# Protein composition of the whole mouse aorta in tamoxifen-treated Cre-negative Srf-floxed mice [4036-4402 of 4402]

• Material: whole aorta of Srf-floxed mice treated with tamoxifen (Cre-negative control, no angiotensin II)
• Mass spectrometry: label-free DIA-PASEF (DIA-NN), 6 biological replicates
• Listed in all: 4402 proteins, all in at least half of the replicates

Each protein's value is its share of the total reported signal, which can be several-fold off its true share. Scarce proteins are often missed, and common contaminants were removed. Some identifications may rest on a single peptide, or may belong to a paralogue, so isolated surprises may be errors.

Gene name	Name	Abundance (ppm)
Ppp1cc	Serine/threonine-protein phosphatase PP1-gamma catalytic subunit	9.4
C1qtnf1	Complement C1q tumor necrosis factor-related protein 1	9.4
Rin3	Ras and Rab interactor 3	9.4
Cog4	Conserved oligomeric Golgi complex subunit 4	9.4
Pisd	Phosphatidylserine decarboxylase proenzyme, mitochondrial	9.4
Ccnyl1	Cyclin-Y-like protein 1	9.3
Snrpe	Small nuclear ribonucleoprotein E	9.3
Mtm1	Myotubularin	9.3
Tubgcp4	Gamma-tubulin complex component 4	9.3
Angpt4	Angiopoietin-4	9.3
Smad2/Smad3	Mothers against decapentaplegic homolog 2	9.3
Ipo11	Importin-11	9.3
Slc4a2	Anion exchange protein 2	9.3
Vps8	Vacuolar protein sorting-associated protein 8 homolog	9.3
Rgs10	Regulator of G-protein signaling 10	9.2
Hdac6	Protein deacetylase HDAC6	9.2
Lztr1	Leucine-zipper-like transcriptional regulator 1	9.2
Dnmt1	DNA (cytosine-5)-methyltransferase 1	9.1
Tor1aip2	Torsin-1A-interacting protein 2	9.1
Sec61g	Protein transport protein Sec61 subunit gamma	9.1
Aldh3b1	Aldehyde dehydrogenase family 3 member B1	9.1
Cdc23	Cell division cycle protein 23 homolog	9.1
Adnp	Activity-dependent neuroprotector homeobox protein	9.1
Tpmt	Thiopurine S-methyltransferase	9.1
Pde2a	cGMP-dependent 3',5'-cyclic phosphodiesterase	9
Pip4k2b	Phosphatidylinositol 5-phosphate 4-kinase type-2 beta	8.9
Cdc123	Translation initiation factor eIF2 assembly protein	8.9
Ccdc50	Coiled-coil domain-containing protein 50	8.9
Atp6v0a2	V-type proton ATPase 116 kDa subunit a 2	8.9
Slc14a1	Urea transporter 1	8.9
Tgoln1/Tgoln2	Trans-Golgi network integral membrane protein 1	8.8
Myl7	Myosin regulatory light chain 2, atrial isoform	8.8
Aup1	Lipid droplet-regulating VLDL assembly factor AUP1	8.8
Abhd4	(Lyso)-N-acylphosphatidylethanolamine lipase	8.8
Slc12a9	Solute carrier family 12 member 9	8.8
Trim65	E3 ubiquitin-protein ligase TRIM65	8.8
Cdc37l1	Hsp90 co-chaperone Cdc37-like 1	8.8
Micu2	Calcium uptake protein 2, mitochondrial	8.8
Rnps1	RNA-binding protein with serine-rich domain 1	8.7
Ly6c1/Ly6c2	Lymphocyte antigen 6C1	8.7
Qtrt2	Queuine tRNA-ribosyltransferase accessory subunit 2	8.7
Stard10	START domain-containing protein 10	8.7
Nosip	Nitric oxide synthase-interacting protein	8.7
Acbd6	Acyl-CoA-binding domain-containing protein 6	8.7
Rab2b	Ras-related protein Rab-2B	8.7
Hck	Tyrosine-protein kinase HCK	8.7
Nos3	Nitric oxide synthase 3	8.6
Mmp19	Matrix metalloproteinase-19	8.6
Tmem126a	Transmembrane protein 126A	8.6
Gapvd1	GTPase-activating protein and VPS9 domain-containing protein 1	8.6
Mknk1	MAP kinase-interacting serine/threonine-protein kinase 1	8.6
Dclk1	Serine/threonine-protein kinase DCLK1	8.6
Mgrn1	E3 ubiquitin-protein ligase MGRN1	8.6
Rbm12b2/Rbm12b1	RNA-binding protein 12B-B	8.5
Tbc1d17	TBC1 domain family member 17	8.5
Mmaa	Methylmalonic aciduria type A homolog, mitochondrial	8.5
Dnajb2	DnaJ homolog subfamily B member 2	8.5
Nefm	Neurofilament medium polypeptide	8.5
Jup	Junction plakoglobin	8.5
Scyl2	SCY1-like protein 2	8.5
Srcin1	SRC kinase signaling inhibitor 1	8.5
Ubr1	E3 ubiquitin-protein ligase UBR1	8.5
Dnajc2	DnaJ homolog subfamily C member 2	8.5
H2-Q10	H-2 class I histocompatibility antigen, Q10 alpha chain	8.5
Gtpbp3	5-taurinomethyluridine-[tRNA] synthase subunit GTPB3, mitochondrial	8.4
Mavs	Mitochondrial antiviral-signaling protein	8.4
Ldlr	Low-density lipoprotein receptor	8.4
Wapl	Wings apart-like protein homolog	8.4
Nfkb2	Nuclear factor NF-kappa-B p100 subunit	8.4
Bcs1l	Mitochondrial chaperone BCS1	8.3
Hfe	Hereditary hemochromatosis protein homolog	8.3
Nab1	NGFI-A-binding protein 1	8.3
Ifit3	Interferon-induced protein with tetratricopeptide repeats 3	8.3
Mef2d	Myocyte-specific enhancer factor 2D	8.2
Bloc1s3	Biogenesis of lysosome-related organelles complex 1 subunit 3	8.2
Paxx	Protein PAXX	8.2
Ppm1f	Protein phosphatase 1F	8.1
Ppp6r1	Serine/threonine-protein phosphatase 6 regulatory subunit 1	8.1
Nucks1	Nuclear ubiquitous casein and cyclin-dependent kinase substrate 1	8.1
Phkb	Phosphorylase b kinase regulatory subunit beta	8.1
Ankrd28	Serine/threonine-protein phosphatase 6 regulatory ankyrin repeat subunit A	8.1
Pi4kb	Phosphatidylinositol 4-kinase beta	8.1
C030006K11Rik	Isoform of Q8VE95, RIKEN cDNA C030006K11 gene	8.1
Mcrs1	Microspherule protein 1	8
Rabgap1l	Rab GTPase-activating protein 1-like	8
Fbxl5	F-box/LRR-repeat protein 5	8
Rab3d	Ras-related protein Rab-3D	7.9
Gpr107	Protein GPR107	7.9
Wnt16	Protein Wnt-16	7.9
Dnlz	DNL-type zinc finger protein	7.9
Chchd1	Small ribosomal subunit protein mS37	7.8
Isca1	Iron-sulfur cluster assembly 1 homolog, mitochondrial	7.8
Fndc3a	Fibronectin type-III domain-containing protein 3A	7.8
Timp2	Metalloproteinase inhibitor 2	7.8
Nemp1	Nuclear envelope integral membrane protein 1	7.7
Ak4	Adenylate kinase 4, mitochondrial	7.7
Hace1	E3 ubiquitin-protein ligase HACE1	7.7
Pten	Phosphatidylinositol 3,4,5-trisphosphate 3-phosphatase and dual-specificity protein phosphatase PTEN	7.7
Myl2	Myosin regulatory light chain 2, ventricular/cardiac muscle isoform	7.7
Luc7l3	Luc7-like protein 3	7.7
Aga	N(4)-(beta-N-acetylglucosaminyl)-L-asparaginase	7.6
Zc3h4	Zinc finger CCCH domain-containing protein 4	7.6
Ltf	Lactotransferrin	7.6
Ubr2	E3 ubiquitin-protein ligase UBR2	7.6
Ganc	Neutral alpha-glucosidase C	7.6
Txlna	Alpha-taxilin	7.6
Mink1	Misshapen-like kinase 1	7.6
Chmp6	Charged multivesicular body protein 6	7.5
Lyst	Lysosomal-trafficking regulator	7.5
Phka1	Phosphorylase b kinase regulatory subunit alpha, skeletal muscle isoform	7.5
Uggt2	UDP-glucose glycoprotein glucosyltransferase 2	7.5
Pcdhgc3	Protocadherin gamma C3	7.5
Mmp23	Matrix metalloproteinase-23	7.4
Fcer1g	High affinity immunoglobulin epsilon receptor subunit gamma	7.4
Pid1	PTB-containing, cubilin and LRP1-interacting protein	7.4
Cwf19l1	CWF19-like protein 1	7.4
Slc25a17	Peroxisomal membrane protein PMP34	7.4
Gtf2b	Transcription initiation factor IIB	7.3
Fgf2	Fibroblast growth factor 2	7.3
Nceh1	Neutral cholesterol ester hydrolase 1	7.3
Ypel5	Protein yippee-like 5	7.3
Atp2c1	Calcium-transporting ATPase type 2C member 1	7.3
Eny2	Transcription and mRNA export factor ENY2	7.3
Smarcal1	SWI/SNF-related matrix-associated actin-dependent regulator of chromatin subfamily A-like protein 1	7.2
Ebp	3-beta-hydroxysteroid-Delta(8),Delta(7)-isomerase	7.2
Cwc22	Pre-mRNA-splicing factor CWC22 homolog	7.2
Arhgef10	Rho guanine nucleotide exchange factor 10	7.1
Lmf2	Lipase maturation factor 2	7.1
Znf638	Zinc finger protein 638	7.1
Rwdd4	RWD domain-containing protein 4	7.1
Ptrh2	Peptidyl-tRNA hydrolase 2, mitochondrial	7.1
Naaa	N-acylethanolamine-hydrolyzing acid amidase	7.1
Eri3	ERI1 exoribonuclease 3	7
Ptp4a2	Protein tyrosine phosphatase type IVA 2	6.9
Cys1	Cystin-1	6.9
Prkci	Protein kinase C iota type	6.9
Hacd3	Very-long-chain (3R)-3-hydroxyacyl-CoA dehydratase 3	6.9
Man1a2	Mannosyl-oligosaccharide 1,2-alpha-mannosidase IB	6.9
Ctsl	Procathepsin L	6.9
C8b	Complement component C8 beta chain	6.9
Nsun2	RNA cytosine C(5)-methyltransferase NSUN2	6.9
Ncbp3	Nuclear cap-binding protein subunit 3	6.9
Plvap	Plasmalemma vesicle-associated protein	6.9
Zfhx3	Zinc finger homeobox protein 3	6.9
Reep3	Receptor expression-enhancing protein 3	6.8
Gabpa	GA-binding protein alpha chain	6.8
Lamtor1	Ragulator complex protein LAMTOR1	6.7
Akap10	A-kinase anchor protein 10, mitochondrial	6.7
Trmt61a	tRNA (adenine(58)-N(1))-methyltransferase catalytic subunit TRMT61A	6.7
Cit	Citron Rho-interacting kinase	6.7
Ank3	Ankyrin-3	6.6
Clec14a	C-type lectin domain family 14 member A	6.6
Crlf2	Cytokine receptor-like factor 2	6.6
Noct	Nocturnin	6.6
Rnaseh2b	Ribonuclease H2 subunit B	6.6
RO60	RNA-binding protein Ro60	6.5
Agap3	Arf-GAP with GTPase, ANK repeat and PH domain-containing protein 3	6.5
V1ra11/Vmn1r45/Vmn1r48	Vomeronasal type-1 receptor A11	6.5
Plaur	Urokinase plasminogen activator surface receptor	6.5
Ufsp2	Ufm1-specific protease 2	6.4
Cd74	H-2 class II histocompatibility antigen gamma chain	6.4
Tnpo2	Transportin-2	6.4
Msh3	Isoform of P13705, DNA mismatch repair protein Msh3	6.3
Foxe3	Forkhead box protein E3	6.3
Sspn	Sarcospan	6.3
Grb10	Growth factor receptor-bound protein 10	6.3
Riox1	Ribosomal oxygenase 1	6.3
Cops7b	COP9 signalosome complex subunit 7b	6.3
Hax1	HCLS1-associated protein X-1	6.3
Wdfy3	WD repeat and FYVE domain-containing protein 3	6.2
Dhcr7	7-dehydrocholesterol reductase	6.2
Vipas39	Spermatogenesis-defective protein 39 homolog	6.2
Wdr6	tRNA (34-2'-O)-methyltransferase regulator WDR6	6.2
Nolc1	Nucleolar and coiled-body phosphoprotein 1	6.2
Fads3	Fatty acid desaturase 3	6.2
Nemf	Ribosome quality control complex subunit NEMF	6.1
Myh1	Myosin-1	6.1
Mtnd5	NADH-ubiquinone oxidoreductase chain 5	6.1
Ogfr	Opioid growth factor receptor	6.1
Trmt2a	tRNA (uracil-5-)-methyltransferase homolog A	6.1
Cisd2	CDGSH iron-sulfur domain-containing protein 2	6.1
Scara3	Scavenger receptor class A member 3	6.1
Stoml2	Stomatin-like protein 2, mitochondrial	6.1
Cct6b	T-complex protein 1 subunit zeta-2	6.1
Mcm4	DNA replication licensing factor MCM4	6.1
Krt8	Keratin, type II cytoskeletal 8	6
Polr1c	DNA-directed RNA polymerases I and III subunit RPAC1	6
Wdr47	WD repeat-containing protein 47	6
Coq9	Ubiquinone biosynthesis protein COQ9, mitochondrial	6
Smim26	Gene model 561, (NCBI)	6
Lrba	Lipopolysaccharide-responsive and beige-like anchor protein	6
Cnot7	CCR4-NOT transcription complex subunit 7	5.9
Mrps34	Small ribosomal subunit protein mS34	5.9
C1ra	Complement C1r-A subcomponent	5.9
Bola3	BolA-like protein 3	5.9
Washc2	WASH complex subunit 2	5.9
Cgnl1	Cingulin-like protein 1	5.9
Heatr5a	HEAT repeat-containing protein 5A	5.9
Ube2d3	Ubiquitin-conjugating enzyme E2 D3	5.8
Hip1r	Huntingtin-interacting protein 1-related protein	5.8
Atg4c	Cysteine protease ATG4C	5.8
Cflar	CASP8 and FADD-like apoptosis regulator	5.8
Trp53i11	Tumor protein p53-inducible protein 11	5.8
Gnl1	Guanine nucleotide-binding protein-like 1	5.8
Selenoo	Protein adenylyltransferase SelO, mitochondrial	5.7
Naa10	N-alpha-acetyltransferase 10	5.7
Rnf2	E3 ubiquitin-protein ligase RING2	5.7
Kyat1	Kynurenine--oxoglutarate transaminase 1	5.6
Anks1a	Ankyrin repeat and SAM domain-containing protein 1A	5.6
Usp24	Ubiquitin carboxyl-terminal hydrolase 24	5.6
Ubl5	Ubiquitin-like protein 5	5.5
Slc6a2	Sodium-dependent noradrenaline transporter	5.5
Med30	Mediator of RNA polymerase II transcription subunit 30	5.5
Otud4	OTU domain-containing protein 4	5.5
Rbm15	RNA-binding protein 15	5.5
Bnip2	BCL2/adenovirus E1B 19 kDa protein-interacting protein 2	5.5
Sec63	Translocation protein SEC63 homolog	5.5
Rasal2	Isoform of E9PW37, RAS protein activator-like 2	5.5
Ado	2-aminoethanethiol dioxygenase	5.4
Arb2a	Cotranscriptional regulator ARB2A	5.4
Fam76a	Protein FAM76A	5.4
Gprasp1	G-protein coupled receptor-associated sorting protein 1	5.3
Paf1	RNA polymerase II-associated factor 1 homolog	5.3
Styxl2	Serine/threonine/tyrosine-interacting-like protein 2	5.2
Pcsk1n	ProSAAS	5.2
Lpin1	Phosphatidate phosphatase LPIN1	5.2
Bcl2l13	Bcl-2-like protein 13	5.1
Cytl1	Cytokine-like 1	5.1
Uck1/Uck2	Uridine-cytidine kinase 1	5.1
Tmem201	Transmembrane protein 201	5.1
Glmp	Glycosylated lysosomal membrane protein	5
Cdk11b	Cyclin-dependent kinase 11B	5
Tgfb3	Transforming growth factor beta-3 proprotein	5
C5	Complement C5	5
Enoph1	Enolase-phosphatase E1	4.9
Csnk1g1/Csnk1g2/Csnk1g3	Casein kinase I isoform gamma-1	4.9
Wdsub1	WD repeat, SAM and U-box domain-containing protein 1	4.8
Gdf10	Growth/differentiation factor 10	4.8
Chtop	Chromatin target of PRMT1 protein	4.8
Fbxw8	F-box/WD repeat-containing protein 8	4.8
Vps16	Vacuolar protein sorting-associated protein 16 homolog	4.8
Bloc1s5	Biogenesis of lysosome-related organelles complex 1 subunit 5	4.8
Gnpnat1	Glucosamine 6-phosphate N-acetyltransferase	4.8
Acox1	Peroxisomal acyl-coenzyme A oxidase 1	4.7
Timm8b	Mitochondrial import inner membrane translocase subunit Tim8 B	4.7
Dido1	Death-inducer obliterator 1	4.7
Grk5	G protein-coupled receptor kinase 5	4.7
Fnbp1l	Formin-binding protein 1-like	4.7
Ppp1r37	Protein phosphatase 1 regulatory subunit 37	4.7
Angpt2	Angiopoietin-2	4.7
Slc25a19	Mitochondrial thiamine pyrophosphate carrier	4.6
Ascc1	Activating signal cointegrator 1 complex subunit 1	4.6
Dhrs7b	Dehydrogenase/reductase SDR family member 7B	4.5
Mfsd8	Major facilitator superfamily domain-containing protein 8	4.5
Nfyc	Nuclear transcription factor Y subunit gamma	4.5
Wdr59	GATOR2 complex protein WDR59	4.5
Anxa8	Annexin A8	4.5
Eif4e2	Eukaryotic translation initiation factor 4E type 2	4.5
Npl	N-acetylneuraminate lyase	4.4
Pikfyve	1-phosphatidylinositol 3-phosphate 5-kinase	4.4
Tmbim1	Protein lifeguard 3	4.4
Ahctf1	Protein ELYS	4.4
Ptges2	Prostaglandin E synthase 2	4.4
Ighv5-12	Immunoglobulin heavy variable 5-12	4.4
Ythdc1	YTH domain-containing protein 1	4.3
Tpst1	Protein-tyrosine sulfotransferase 1	4.2
Ccdc51	Mitochondrial potassium channel	4.2
Tp53bp1	TP53-binding protein 1	4.2
Creg1	Protein CREG1	4.2
Ppil4	Peptidyl-prolyl cis-trans isomerase-like 4	4.1
Ifitm2	Interferon-induced transmembrane protein 2	4.1
F10	Coagulation factor X	4
Surf1	Surfeit locus protein 1	4
Pbrm1	Protein polybromo-1	3.9
Usf2	Upstream stimulatory factor 2	3.9
Fdx1	Adrenodoxin, mitochondrial	3.9
Igkc	Immunoglobulin kappa constant	3.9
Plxnb1	Plexin-B1	3.9
Ndufaf5	Arginine-hydroxylase NDUFAF5, mitochondrial	3.8
Bbs2	BBSome complex member BBS2	3.8
Isg20l2	Interferon-stimulated 20 kDa exonuclease-like 2	3.8
Cdk2	Cyclin-dependent kinase 2	3.8
Rpl36a	Large ribosomal subunit protein eL42	3.7
Tnip2	TNFAIP3-interacting protein 2	3.7
Eml4	Echinoderm microtubule-associated protein-like 4	3.6
Scarf2	Scavenger receptor class F member 2	3.5
Rnf123	E3 ubiquitin-protein ligase RNF123	3.5
Ppm1g	Protein phosphatase 1G	3.5
Tubgcp2	Gamma-tubulin complex component 2	3.4
Ralgapa1	Isoform of Q6GYP7, Ral GTPase-activating protein subunit alpha-1	3.4
Ddx47	Probable ATP-dependent RNA helicase DDX47	3.4
Tagln3	Transgelin-3	3.3
Mrpl27	Large ribosomal subunit protein bL27m	3.3
Gtf3c1	General transcription factor 3C polypeptide 1	3.3
Srsf4	Serine/arginine-rich splicing factor 4	3.3
Naa30	N-alpha-acetyltransferase 30	3.3
Usp48	Ubiquitin carboxyl-terminal hydrolase 48	3.3
Arhgef5	Rho guanine nucleotide exchange factor 5	3.3
Arl6ip6	ADP-ribosylation factor-like protein 6-interacting protein 6	3.2
Polr2d	DNA-directed RNA polymerase II subunit RPB4	3.2
Lrrc75a	Leucine-rich repeat-containing protein 75A	3.2
Amacr	Alpha-methylacyl-CoA racemase	3.1
Ankmy2	Ankyrin repeat and MYND domain-containing protein 2	3.1
Pde1b	Dual specificity calcium/calmodulin-dependent 3',5'-cyclic nucleotide phosphodiesterase 1B	3.1
Ubl4a	Ubiquitin-like protein 4A	3
Thoc7	THO complex subunit 7 homolog	3
Ddx39a	ATP-dependent RNA helicase DDX39A	3
Stxbp2	Syntaxin-binding protein 2	3
Wdr12	Ribosome biogenesis protein WDR12	3
Tmem214	Transmembrane protein 214	3
Mrps2	Small ribosomal subunit protein uS2m	3
Ctu2	Cytoplasmic tRNA 2-thiolation protein 2	3
Sqstm1	Sequestosome-1	2.9
Mycbp2	E3 ubiquitin-protein ligase MYCBP2	2.9
Focad	Focadhesin	2.9
Prps2	Ribose-phosphate pyrophosphokinase 2	2.9
Syn2	Synapsin-2	2.9
Gipc2	PDZ domain-containing protein GIPC2	2.9
Rbm28	RNA-binding protein 28	2.9
Selenon	Selenoprotein N	2.9
Prpf39	Pre-mRNA-processing factor 39	2.9
Mfap1a/Mfap1b	Microfibrillar-associated protein 1A	2.8
Pde4dip	Myomegalin	2.8
Ggh	Gamma-glutamyl hydrolase	2.8
Acot7	Cytosolic acyl coenzyme A thioester hydrolase	2.8
1700037H04Rik	Isoform of Q9D1K7, RIKEN cDNA 1700037H04 gene	2.8
Deptor	DEP domain-containing mTOR-interacting protein	2.7
Pycr2	Pyrroline-5-carboxylate reductase 2	2.7
Gigyf1	GRB10-interacting GYF protein 1	2.7
Ndufb11	NADH dehydrogenase [ubiquinone] 1 beta subcomplex subunit 11, mitochondrial	2.6
Mpdz	Multiple PDZ domain protein	2.6
Shb	SH2 domain-containing adapter protein B	2.6
Rit1	GTP-binding protein Rit1	2.6
Gnb5	Guanine nucleotide-binding protein subunit beta-5	2.6
Pnpla2	Patatin-like phospholipase domain-containing protein 2	2.5
Cd55/Cd55b	Complement decay-accelerating factor, GPI-anchored	2.4
Prmt7	Protein arginine N-methyltransferase 7	2.4
Kif3b	Kinesin-like protein KIF3B	2.3
Ddah1	N(G),N(G)-dimethylarginine dimethylaminohydrolase 1	2.2
Washc3	WASH complex subunit 3	2.2
Hypk	Huntingtin-interacting protein K	2.1
Klf11	Isoform of Q8K1S5, Krueppel-like factor 11	2.1
Sufu	Suppressor of fused homolog	2.1
Cep170b	Centrosomal protein of 170 kDa protein B	2
Twsg1	Twisted gastrulation protein homolog 1	2
Cdk20	Cyclin-dependent kinase 20	1.9
Vav1	Proto-oncogene vav	1.9
Nop16	Nucleolar protein 16	1.9
Gtf2f2	General transcription factor IIF subunit 2	1.8
Mindy1	Ubiquitin carboxyl-terminal hydrolase MINDY-1	1.8
Cdkn2b	Cyclin-dependent kinase 4 inhibitor B	1.8
Mapk9	Mitogen-activated protein kinase 9	1.7
Frmd4a	FERM domain-containing protein 4A	1.7
Slc23a2	Solute carrier family 23 member 2	1.6
Nsun6	tRNA (cytosine(72)-C(5))-methyltransferase NSUN6	1.5
Senp7	Sentrin-specific protease 7	1.4
Mettl13	eEF1A lysine and N-terminal methyltransferase	1.4
Oxr1	Oxidation resistance protein 1	1.4
mt-Co3	Cytochrome c oxidase subunit 3	1.4
Fcn1	Ficolin-1	1.3
Med22	Mediator of RNA polymerase II transcription subunit 22	1.2
Spats2	Spermatogenesis-associated serine-rich protein 2	1.2
Ptdss1	Phosphatidylserine synthase 1	1.1
Tram1	Translocating chain-associated membrane protein 1	1.1
Plxna4	Plexin-A4	1.1
Dkk3	Dickkopf-related protein 3	1
Ehbp1	EH domain-binding protein 1	0.83